# BT_0518, Bifunctional purine biosynthesis protein, putative 5-aminoimidazole-4-carboxamide ribonucleotide(AICAR) transformylase/IMP cyclohydrolase in Bacteroides thetaiotaomicron [Q8AAE7]

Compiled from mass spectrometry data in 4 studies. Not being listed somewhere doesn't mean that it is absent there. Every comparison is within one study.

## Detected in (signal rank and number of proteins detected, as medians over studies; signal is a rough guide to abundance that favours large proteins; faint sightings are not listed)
- cultured cells (Bacteroides thetaiotaomicron with Agathobacter rectalis); #440 of 2000 (1 study)
- cultured cells; #450 of 1900 (4 studies, 120 to 600)

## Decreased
- BT1221 (G6PDH) deletion vs wild type — whole cells of Bacteroides thetaiotaomicron VPI-5482 — 1.6x (n=6)